**hutU (Urocanate hydratase) in Pseudomonas putida**

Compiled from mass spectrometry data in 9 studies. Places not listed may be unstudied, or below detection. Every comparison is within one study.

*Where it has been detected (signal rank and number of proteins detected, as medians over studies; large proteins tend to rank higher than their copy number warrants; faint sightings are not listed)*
* cultured cells  rank 920 of 2300 (7 studies, 140 to 2300)

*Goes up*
* p-coumarate added to D-alanine and L-malate vs D-alanine and L-malate alone, in engineered Pseudomonas putida KT2440 strain grown in M9 minimal medium: 19x (n=3)
* 0.5 g/L isoprenol vs glucose, in Pseudomonas putida KT2440 wild-type cells carrying plasmid pTE518: 3.9x (n=2)
* 24 h vs 8 h in deepwell plates, in Pseudomonas putida KT2440 engineered strain 2595: 18x (n=3)

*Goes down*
* 50 uM PQQ vs DMSO, start-phase culture, in Pseudomonas putida KT2440 cells: 1.5x (n=4)